## Uncoupling protein (UCP1), Chlamydomonas reinhardtii

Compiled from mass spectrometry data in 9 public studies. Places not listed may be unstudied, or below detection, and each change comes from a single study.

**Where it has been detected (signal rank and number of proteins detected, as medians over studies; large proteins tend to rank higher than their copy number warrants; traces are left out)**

• cultured cells: rank 590 of 1900 (8 studies, middle half 500 to 720)

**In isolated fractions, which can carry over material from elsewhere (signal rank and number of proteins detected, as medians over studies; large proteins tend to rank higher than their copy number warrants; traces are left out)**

• cultured cells, mitochondria: rank 120 of 600 (1 study)
• cultured cells, thylakoid membranes: rank 250 of 1300 (1 study)